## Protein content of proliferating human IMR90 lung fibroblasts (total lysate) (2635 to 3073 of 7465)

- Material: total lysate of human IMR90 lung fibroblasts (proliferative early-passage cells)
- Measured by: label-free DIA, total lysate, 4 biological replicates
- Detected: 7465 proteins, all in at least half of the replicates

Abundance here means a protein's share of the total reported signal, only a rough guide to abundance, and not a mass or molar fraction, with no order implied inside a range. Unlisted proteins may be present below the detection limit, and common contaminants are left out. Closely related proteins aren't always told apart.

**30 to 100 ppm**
- Alanine--tRNA ligase, mitochondrial (AARS2)
- Abl interactor 1 (ABI1)
- BRISC complex subunit Abraxas 2 (ABRAXAS2)
- Beta-centractin (ACTR1B)
- Disintegrin and metalloproteinase domain-containing protein 10 (ADAM10)
- Adipose-secreted signaling protein (ADISSP)
- Acylglycerol kinase, mitochondrial (AGK)
- Mitochondrial 10-formyltetrahydrofolate dehydrogenase (ALDH1L2)
- Anaphase-promoting complex subunit 7 (ANAPC7)
- Anthrax toxin receptor 1 (ANTXR1)
- AP-4 complex subunit sigma-1 (AP4S1)
- Amyloid beta precursor like protein 2 (APLP2)
- Apolipoprotein E (APOE)
- Armadillo repeat-containing X-linked protein 1 (ARMCX1)
- Arsenite methyltransferase (AS3MT)
- Histone chaperone ASF1A (ASF1A)
- Histone chaperone ASF1B (ASF1B)
- Argininosuccinate lyase (ASL)
- Arginyl-tRNA--protein transferase 1 (ATE1)
- Ubiquitin-like protein ATG12 (ATG12)
- Endoplasmic reticulum transmembrane helix translocase (ATP13A1)
- Late secretory pathway protein AVL9 homolog (AVL9)
- Beta-1,3-glucosyltransferase (B3GLCT)
- Beta-1,4-galactosyltransferase 1 (B4GALT1)
- Beta-1,4-galactosyltransferase 4 (B4GALT4)
- BRISC and BRCA1-A complex member 2 (BABAM2)
- Bcl2-associated agonist of cell death (BAD)
- Large proline-rich protein BAG6 (BAG6)
- Brain acid soluble protein 1 (BASP1)
- Mitochondrial chaperone BCS1 (BCS1L)
- BET1-like protein (BET1L)
- 18S rRNA (guanine-N(7))-methyltransferase (BUD23)
- Protein BUD31 homolog (BUD31)
- Uncharacterized protein C11orf98 (C11orf98)
- Calcium-binding and coiled-coil domain-containing protein 1 (CALCOCO1)
- Calcium homeostasis modulator protein 5 (CALHM5)
- Probable cysteine--tRNA ligase, mitochondrial (CARS2)
- PAT complex subunit CCDC47 (CCDC47)
- Coiled-coil domain-containing protein 91 (CCDC91)
- G2/mitotic-specific cyclin-B1 (CCNB1)
- Cyclin-C (CCNC)
- G1/S-specific cyclin-D1 (CCND1)
- Cyclin-D1-binding protein 1 (CCNDBP1)
- Cyclin-Y-like protein 1 (CCNYL1)
- Copper chaperone for superoxide dismutase (CCS)
- CD320 antigen (CD320)
- Membrane cofactor protein (CD46)
- Cdc42 effector protein 3 (CDC42EP3)
- Parafibromin (CDC73)
- Phosphatidate cytidylyltransferase 2 (CDS2)
- Major centromere autoantigen B (CENPB)
- Chromatin assembly factor 1 subunit B (CHAF1B)
- Charged multivesicular body protein 2b (CHMP2B)
- Charged multivesicular body protein 4b (CHMP4B)
- Cytosolic iron-sulfur assembly component 2A (CIAO2A)
- Citron Rho-interacting kinase (CIT)
- ATP-dependent Clp protease proteolytic subunit, mitochondrial (CLPP)
- CCR4-NOT transcription complex subunit 3 (CNOT3)
- CCR4-NOT transcription complex subunit 7 (CNOT7)
- Protein canopy homolog 2 (CNPY2)
- Centrobin (CNTROB)
- Conserved oligomeric Golgi complex subunit 6 (COG6)
- Collagen alpha-1(XVIII) chain (COL18A1)
- Collagen alpha-1(V) chain (COL5A1)
- Procollagen galactosyltransferase 2 (COLGALT2)
- COMM domain-containing protein 1 (COMMD1)
- COMM domain-containing protein 2 (COMMD2)
- COMM domain-containing protein 4 (COMMD4)
- Ubiquinone biosynthesis monooxygenase COQ6, mitochondrial (COQ6)
- Carnitine O-acetyltransferase (CRAT)
- Dihydropyrimidinase-related protein 1 (CRMP1)
- Casein kinase I isoform epsilon (CSNK1E)
- Casein kinase II subunit alpha' (CSNK2A2)
- Cleavage stimulation factor subunit 3 (CSTF3)
- Di-N-acetylchitobiase (CTBS)
- CTP synthase 2 (CTPS2)
- RNA polymerase-associated protein CTR9 homolog (CTR9)
- Dipeptidyl peptidase 1 (CTSC)
- Cathepsin Z (CTSZ)
- Cullin-1 (CUL1)
- Cullin-3 (CUL3)
- Cullin-5 (CUL5)
- Plasma membrane ascorbate-dependent reductase CYBRD1 (CYBRD1)
- Cysteine-rich and transmembrane domain-containing protein 1 (CYSTM1)
- Lariat debranching enzyme (DBR1)
- DDB1- and CUL4-associated factor 7 (DCAF7)
- Discoidin, CUB and LCCL domain-containing protein 2 (DCBLD2)
- DCN1-like protein 5 (DCUN1D5)
- Protein DDI1 homolog 2 (DDI2)
- DDRGK domain-containing protein 1 (DDRGK1)
- Probable ATP-dependent RNA helicase DDX23 (DDX23)
- Probable ATP-dependent RNA helicase DDX46 (DDX46)
- Probable ATP-dependent RNA helicase DDX49 (DDX49)
- Probable ATP-dependent RNA helicase DDX52 (DDX52)
- ATP-dependent RNA helicase DDX54 (DDX54)
- Probable ATP-dependent RNA helicase DDX56 (DDX56)
- Decreased expression in renal and prostate cancer protein (DERPC)
- Dimethyladenosine transferase (DIMT1)
- DnaJ homolog subfamily C member 10 (DNAJC10)
- DnaJ homolog subfamily C member 7 (DNAJC7)
- 5-hydroxymethyl-dUMP N-hydrolase (DNPH1)
- Dual specificity protein phosphatase 23 (DUSP23)
- Protein ecdysoneless homolog (ECD)
- Ethylmalonyl-CoA decarboxylase (ECHDC1)
- Early endosome antigen 1 (EEA1)
- Translation initiation factor eIF2B subunit delta (EIF2B4)
- Zinc phosphodiesterase ELAC protein 2 (ELAC2)
- Very long chain fatty acid elongase 5 (ELOVL5)
- Elongator complex protein 2 (ELP2)
- Elongator complex protein 3 (ELP3)
- Elongator complex protein 5 (ELP5)
- Beta-enolase (ENO3)
- EPM2A-interacting protein 1 (EPM2AIP1)
- DNA excision repair protein ERCC-1 (ERCC1)
- RNA-binding protein EWS (EWSR1)
- Exocyst complex component 4 (EXOC4)
- Exocyst complex component 5 (EXOC5)
- Exocyst complex component 8 (EXOC8)
- Exosome complex component CSL4 (EXOSC1)
- Exosome complex component 10 (EXOSC10)
- Exosome complex component RRP42 (EXOSC7)
- Tissue factor (F3)
- Oxaloacetate tautomerase FAHD1, mitochondrial (FAHD1)
- Protein FAM118B (FAM118B)
- Glycosaminoglycan xylosylkinase (FAM20B)
- Protein FAM210A (FAM210A)
- Tumor necrosis factor receptor superfamily member 6 (FAS)
- F-box only protein 3 (FBXO3)
- F-box/WD repeat-containing protein 8 (FBXW8)
- Acidic fibroblast growth factor intracellular-binding protein (FIBP)
- RNA-binding protein FXR2 (FXR2)
- Tyrosine-protein kinase Fyn (FYN)
- GA-binding protein alpha chain (GABPA)
- GA-binding protein subunit beta-1 (GABPB1)
- Galactose mutarotase (GALM)
- N-acetylgalactosaminyltransferase 7 (GALNT7)
- Guanidinoacetate N-methyltransferase (GAMT)
- Growth arrest-specific protein 6 (GAS6)
- Golgi-specific brefeldin A-resistance guanine nucleotide exchange factor 1 (GBF1)
- 2-amino-3-ketobutyrate coenzyme A ligase, mitochondrial (GCAT)
- Glutaryl-CoA dehydrogenase, mitochondrial (GCDH)
- Glutamate--cysteine ligase regulatory subunit (GCLM)
- Gem-associated protein 6 (GEMIN6)
- Elongation factor G, mitochondrial (GFM1)
- GRB10-interacting GYF protein 2 (GIGYF2)
- DNA replication complex GINS protein SLD5 (GINS4)
- Gap junction alpha-1 protein (GJA1)
- GDP-mannose 4,6 dehydratase (GMDS)
- Guanine nucleotide-binding protein-like 1 (GNL1)
- Guanine nucleotide-binding protein-like 3-like protein (GNL3L)
- Glucosamine-6-phosphate deaminase 2 (GNPDA2)
- N-acetylglucosamine-1-phosphotransferase subunit gamma (GNPTG)
- Golgin subfamily A member 3 (GOLGA3)
- Golgi phosphoprotein 3 (GOLPH3)
- G-protein coupled receptor 176 (GPR176)
- Transcription initiation factor IIB (GTF2B)
- General transcription factor 3C polypeptide 2 (GTF3C2)
- PTB domain-containing engulfment adapter protein 1 (GULP1)
- Glucoside xylosyltransferase 1 (GXYLT1)
- Histone H1.1 (H1-1)
- Histone H1.2 (H1-2)
- GDH/6PGL endoplasmic bifunctional protein (H6PD)
- Protein deacetylase HDAC6 (HDAC6)
- Hepatoma-derived growth factor (HDGF)
- Haloacid dehalogenase-like hydrolase domain-containing protein 2 (HDHD2)
- HEAT repeat-containing protein 3 (HEATR3)
- Lymphoid-specific helicase (HELLS)
- Homocysteine-responsive endoplasmic reticulum-resident ubiquitin-like domain member 1 protein (HERPUD1)
- Protein HGH1 homolog (HGH1)
- Heparan-alpha-glucosaminide N-acetyltransferase (HGSNAT)
- HLA class I histocompatibility antigen, B alpha chain (HLA-B)
- Protein Hook homolog 3 (HOOK3)
- Heparan sulfate 2-O-sulfotransferase 1 (HS2ST1)
- Iron-sulfur cluster co-chaperone protein HscB (HSCB)
- Heat shock 70 kDa protein 12A (HSPA12A)
- Heat shock 70 kDa protein 14 (HSPA14)
- Protein HTATIP2 (HTATIP2)
- Iron-sulfur cluster assembly factor IBA57, mitochondrial (IBA57)
- Gamma-interferon-inducible protein 16 (IFI16)
- Intraflagellar transport protein 25 homolog (IFT25)
- Isochorismatase domain-containing protein 2 (ISOC2)
- Integrin alpha-1 (ITGA1)
- Protein Jade-1 (JADE1)
- Keratinocyte-associated transmembrane protein 2 (KCT2)
- BTB/POZ domain-containing protein KCTD5 (KCTD5)
- Kelch-like protein 20 (KLHL20)
- KRR1 small subunit processome component homolog (KRR1)
- Trans-3-hydroxy-L-proline dehydratase (L3HYPDH)
- La-related protein 1 (LARP1)
- La-related protein 4B (LARP4B)
- Leucine carboxyl methyltransferase 1 (LCMT1)
- Lipid droplet-associated hydrolase (LDAH)
- RNA polymerase-associated protein LEO1 (LEO1)
- Lethal(2) giant larvae protein homolog 1 (LLGL1)
- Lipase maturation factor 2 (LMF2)
- Leiomodin-1 (LMOD1)
- Lysophosphatidylcholine acyltransferase 1 (LPCAT1)
- Alpha-2-macroglobulin receptor-associated protein (LRPAP1)
- Microtubule actin crosslinking factor 1 (MACF1)
- Melanoma-associated antigen D1 (MAGED1)
- Alpha-mannosidase 2 (MAN2A1)
- mitogen-activated protein kinase kinase kinase (MAP3K5)
- Microtubule-associated serine/threonine-protein kinase 2 (MAST2)
- [F-actin]-monooxygenase MICAL1 (MICAL1)
- MMS19 nucleotide excision repair protein homolog (MMS19)
- Molybdopterin synthase catalytic subunit (MOCS2)
- Myelin protein zero-like protein 1 (MPZL1)
- rRNA methyltransferase 3, mitochondrial (MRM3)
- Large ribosomal subunit protein bL17m (MRPL17)
- Large ribosomal subunit protein uL30m (MRPL30)
- Large ribosomal subunit protein mL45 (MRPL45)
- Large ribosomal subunit protein mL50 (MRPL50)
- Small ribosomal subunit protein mS35 (MRPS35)
- Phosphatidylinositol-3,5-bisphosphate 3-phosphatase MTMR14 (MTMR14)
- Phosphatidylinositol-3,5-bisphosphate 3-phosphatase MTMR2 (MTMR2)
- Methionine synthase (MTR)
- Mitochondrial transcription rescue factor 1 (MTRES1)
- Myb-binding protein 1A (MYBBP1A)
- Myosin-11 (MYH11)
- Unconventional myosin-VI (MYO6)
- NGFI-A-binding protein 2 (NAB2)
- NEDD8-activating enzyme E1 regulatory subunit (NAE1)
- Gamma-soluble NSF attachment protein (NAPG)
- Nuclear receptor coactivator 4 (NCOA4)
- Neuronal calcium sensor 1 (NCS1)
- NADH dehydrogenase [ubiquinone] 1 alpha subcomplex subunit 6 (NDUFA6)
- Nectin-3 (NECTIN3)
- Neuronal growth regulator 1 (NEGR1)
- Nuclear transcription factor Y subunit beta (NFYB)
- NHL repeat-containing protein 2 (NHLRC2)
- NIPA-like protein 3 (NIPAL3)
- Nicotinamide N-methyltransferase (NNMT)
- RNA-binding protein NOB1 (NOB1)
- Polynucleotide 5'-hydroxyl-kinase NOL9 (NOL9)
- Nucleolar and coiled-body phosphoprotein 1 (NOLC1)
- Ribosome biogenesis protein NOP53 (NOP53)
- Nitric oxide synthase-interacting protein (NOSIP)
- Neuronal pentraxin-1 (NPTX1)
- Nurim (NRM)
- RNA cytosine C(5)-methyltransferase NSUN2 (NSUN2)
- 5'(3')-deoxyribonucleotidase, cytosolic type (NT5C)
- Cytosolic purine 5'-nucleotidase (NT5C2)
- 5'-nucleotidase domain-containing protein 1 (NT5DC1)
- Protein numb homolog (NUMB)
- Nuclear pore complex protein Nup205 (NUP205)
- Nucleoporin Nup37 (NUP37)
- Nuclear pore complex protein Nup50 (NUP50)
- 2-oxoglutarate and iron-dependent oxygenase domain-containing protein 3 (OGFOD3)
- Dynamin-like GTPase OPA1, mitochondrial (OPA1)
- Optineurin (OPTN)
- Oxysterol-binding protein 1 (OSBP)
- Ubiquitin thioesterase otulin (OTULIN)
- Phosphofurin acidic cluster sorting protein 1 (PACS1)
- Serine/threonine-protein kinase PAK 4 (PAK4)
- PALM2-AKAP2 fusion protein (PALM2AKAP2)
- Bifunctional 3'-phosphoadenosine 5'-phosphosulfate synthase 1 (PAPSS1)
- Protein RRP5 homolog (PDCD11)
- Phosducin-like protein 3 (PDCL3)
- [Pyruvate dehydrogenase (acetyl-transferring)] kinase isozyme 1, mitochondrial (PDK1)
- PDZ domain-containing protein 11 (PDZD11)
- Serine/threonine-protein phosphatase PGAM5, mitochondrial (PGAM5)
- Glucose 1,6-bisphosphate synthase (PGM2L1)
- PHD finger protein 1 (PHF1)
- Pleckstrin homology-like domain family A member 3 (PHLDA3)
- Pleckstrin homology domain-containing family A member 4 (PLEKHA4)
- Serine/threonine-protein kinase PLK1 (PLK1)
- Protein O-glucosyltransferase 2 (POGLUT2)
- DNA-directed RNA polymerase I subunit RPA49 (POLR1E)
- DNA-directed RNA polymerase I subunit RPA43 (POLR1F)
- Paraoxonase (PON2)
- Inorganic pyrophosphatase 2, mitochondrial (PPA2)
- Peptidyl-prolyl cis-trans isomerase E (PPIE)
- Peptidyl-prolyl cis-trans isomerase H (PPIH)
- Protein phosphatase 1F (PPM1F)
- Protoporphyrinogen oxidase (PPOX)
- Serine/threonine-protein phosphatase 2B catalytic subunit gamma isoform (PPP3CC)
- Serine/threonine-protein phosphatase 6 regulatory subunit 2 (PPP6R2)
- Protein phosphatase PTC7 homolog (PPTC7)
- Protein regulator of cytokinesis 1 (PRC1)
- 5'-AMP-activated protein kinase subunit beta-2 (PRKAB2)
- 5'-AMP-activated protein kinase subunit gamma-1 (PRKAG1)
- Protein arginine N-methyltransferase 7 (PRMT7)
- Endothelial protein C receptor (PROCR)
- Polypyrimidine tract-binding protein 3 (PTBP3)
- Pentatricopeptide repeat-containing protein 2, mitochondrial (PTCD2)
- Phosphatidylserine synthase 1 (PTDSS1)
- Receptor-type tyrosine-protein phosphatase F (PTPRF)
- Pumilio homolog 3 (PUM3)
- Pseudouridylate synthase 7 homolog (PUS7)
- Periodic tryptophan protein 2 homolog (PWP2)
- Sulfhydryl oxidase 1 (QSOX1)
- Sulfhydryl oxidase 2 (QSOX2)
- Ras-related protein Rab-12 (RAB12)
- Ras-related protein Rab-22A (RAB22A)
- Rab3 GTPase-activating protein catalytic subunit (RAB3GAP1)
- Ras-related protein Rab-43 (RAB43)
- Rab GTPase-binding effector protein 2 (RABEP2)
- Geranylgeranyl transferase type-2 subunit alpha (RABGGTA)
- Probable arginine--tRNA ligase, mitochondrial (RARS2)
- Ribonucleoprotein PTB-binding 1 (RAVER1)
- Splicing factor 45 (RBM17)
- Pre-mRNA-splicing factor RBM22 (RBM22)
- RNA-binding protein 28 (RBM28)
- Recombining binding protein suppressor of hairless (RBPJ)
- Regulator of chromosome condensation (RCC1)
- CAAX prenyl protease 2 (RCE1)
- Replication factor C subunit 3 (RFC3)
- Regucalcin (RGN)
- Regulator of G-protein signaling 10 (RGS10)
- Mitochondrial Rho GTPase 2 (RHOT2)
- Ribosomal oxygenase 2 (RIOX2)
- GTP-binding protein Rit1 (RIT1)
- RNA ligase 1 (RLIG1)
- E3 ubiquitin-protein ligase RNF113A (RNF113A)
- E3 ubiquitin-protein ligase RNF149 (RNF149)
- Rho-associated protein kinase 2 (ROCK2)
- Regulation of nuclear pre-mRNA domain-containing protein 1A (RPRD1A)
- Ras-related GTP-binding protein C (RRAGC)
- Ribonucleoside-diphosphate reductase subunit M2 B (RRM2B)
- U3 small nucleolar RNA-interacting protein 2 (RRP9)
- Ribosome biogenesis regulatory protein homolog (RRS1)
- Protein RUFY3 (RUFY3)
- Retinoic acid receptor RXR-beta (RXRB)
- Protein S100-A8 (S100A8)
- Sterol carrier protein 2 (SCP2)
- Protein scribble homolog (SCRIB)
- Secernin-3 (SCRN3)
- Protein SDA1 homolog (SDAD1)
- Protein SEC13 homolog (SEC13)
- Protein transport protein Sec24B (SEC24B)
- Methanethiol oxidase (SELENBP1)
- Selenoprotein F (SELENOF)
- Semaphorin-4C (SEMA4C)
- Semaphorin-7A (SEMA7A)
- Leukocyte elastase inhibitor (SERPINB1)
- Splicing factor 3A subunit 2 (SF3A2)
- Delta-sarcoglycan (SGCD)
- Small glutamine-rich tetratricopeptide repeat-containing protein beta (SGTB)
- SH3 and PX domain-containing protein 2B (SH3PXD2B)
- SLAIN motif-containing protein 2 (SLAIN2)
- Solute carrier family 12 member 9 (SLC12A9)
- Mitochondrial glutamate carrier 1 (SLC25A22)
- Solute carrier family 25 member 33 (SLC25A33)
- Solute carrier family 2, facilitated glucose transporter member 10 (SLC2A10)
- Solute carrier family 41 member 1 (SLC41A1)
- Large neutral amino acids transporter small subunit 1 (SLC7A5)
- Mothers against decapentaplegic homolog 2 (SMAD2)
- Stromal membrane-associated protein 2 (SMAP2)
- SWI/SNF-related matrix-associated actin-dependent regulator of chromatin subfamily D member 3 (SMARCD3)
- Structural maintenance of chromosomes protein 3 (SMC3)
- Synaptosomal-associated protein 23 (SNAP23)
- SNW domain-containing protein 1 (SNW1)
- Sorting nexin-5 (SNX5)
- Sorting nexin-8 (SNX8)
- Sortilin (SORT1)
- Sphingosine kinase 1 (SPHK1)
- Spondin-2 (SPON2)
- Squalene monooxygenase (SQLE)
- SRSF protein kinase 1 (SRPK1)
- STAM-binding protein (STAMBP)
- AMSH-like protease (STAMBPL1)
- Signal transducer and activator of transcription 6 (STAT6)
- Stimulator of interferon genes protein (STING1)
- Syntaxin-10 (STX10)
- Syntaxin-5 (STX5)
- Activated RNA polymerase II transcriptional coactivator p15 (SUB1)
- SUN domain-containing protein 1 (SUN1)
- Transcription elongation factor SPT5 (SUPT5H)
- Synaptic vesicle glycoprotein 2A (SV2A)
- Pre-mRNA-splicing factor SYF2 (SYF2)
- TGF-beta-activated kinase 1 and MAP3K7-binding protein 1 (TAB1)
- TATA-binding protein-associated factor 2N (TAF15)
- Tapasin (TAPBP)
- TBC1 domain family member 17 (TBC1D17)
- Serine/threonine-protein kinase TBK1 (TBK1)
- Transcription elongation regulator 1 (TCERG1)
- Transcriptional enhancer factor TEF-1 (TEAD1)
- Tectonin beta-propeller repeat-containing protein 2 (TECPR2)
- THO complex subunit 6 (THOC6)
- Thiamine-triphosphatase (THTPA)
- THUMP domain-containing protein 1 (THUMPD1)
- Mitochondrial import inner membrane translocase subunit Tim21 (TIMM21)
- TLE family member 5 (TLE5)
- Transmembrane protein 184C (TMEM184C)
- Transmembrane protein 245 (TMEM245)
- Transmembrane protein 41B (TMEM41B)
- Transmembrane protein 87A (TMEM87A)
- Transmembrane protein 94 (TMEM94)
- Thymosin beta-10 (TMSB10)
- Thioredoxin-related transmembrane protein 4 (TMX4)
- Tenascin (TNC)
- Nucleoprotein TPR (TPR)
- E3 ubiquitin-protein ligase TRIM32 (TRIM32)
- tRNA methyltransferase 10 homolog C (TRMT10C)
- Pseudouridylate synthase TRUB1 (TRUB1)
- TSC22 domain family protein 1 (TSC22D1)
- TSC22 domain family protein 4 (TSC22D4)
- Elongation factor Ts, mitochondrial (TSFM)
- Pre-rRNA-processing protein TSR1 homolog (TSR1)
- Tetratricopeptide repeat protein 1 (TTC1)
- Tetratricopeptide repeat protein 38 (TTC38)
- Gamma-tubulin complex component 3 (TUBGCP3)
- Alpha-taxilin (TXLNA)
- Thioredoxin domain-containing protein 9 (TXNDC9)
- Thioredoxin-like protein 4A (TXNL4A)
- Ubiquitin-like modifier-activating enzyme 7 (UBA7)
- Ubiquitin-associated protein 2-like (UBAP2L)
- Ubiquitin-conjugating enzyme E2 T (UBE2T)
- Ubiquitin-protein ligase E3A (UBE3A)
- E3 ubiquitin-protein ligase UBR4 (UBR4)
- Uridine-cytidine kinase-like 1 (UCKL1)
- UDP-glucose:glycoprotein glucosyltransferase 2 (UGGT2)
- Uracil-DNA glycosylase (UNG)
- Ubiquitin-related modifier 1 (URM1)
- Vesicle transport protein USE1 (USE1)
- Ubiquitin carboxyl-terminal hydrolase 39 (USP39)
- UV radiation resistance-associated gene protein (UVRAG)
- Synaptic vesicle membrane protein VAT-1 homolog-like (VAT1L)
- Protein N-lysine methyltransferase METTL21D (VCPKMT)
- Vacuolar protein sorting-associated protein 16 homolog (VPS16)
- Vacuolar protein sorting-associated protein 33B (VPS33B)
- Vacuolar protein sorting-associated protein 51 homolog (VPS51)
- Vacuolar protein sorting-associated protein 52 homolog (VPS52)
- Vacuolar protein sorting-associated protein 53 homolog (VPS53)
- WD repeat and coiled-coil-containing protein (WDCP)
- Ribosome biogenesis protein WDR12 (WDR12)
- WD repeat-containing protein 5 (WDR5)
- tRNA (34-2'-O)-methyltransferase regulator WDR6 (WDR6)
- ATPase WRNIP1 (WRNIP1)
- Protein WWC3 (WWC3)
- Exportin-5 (XPO5)
- Tyrosine--tRNA ligase, mitochondrial (YARS2)
- YEATS domain-containing protein 4 (YEATS4)
- Protein YIPF1 (YIPF1)
- Protein YIPF6 (YIPF6)
- ATP-dependent zinc metalloprotease YME1L1 (YME1L1)
- Palmitoyltransferase ZDHHC20 (ZDHHC20)
- Abscission/NoCut checkpoint regulator (ZFYVE19)
- Zinc finger protein 106 (ZNF106)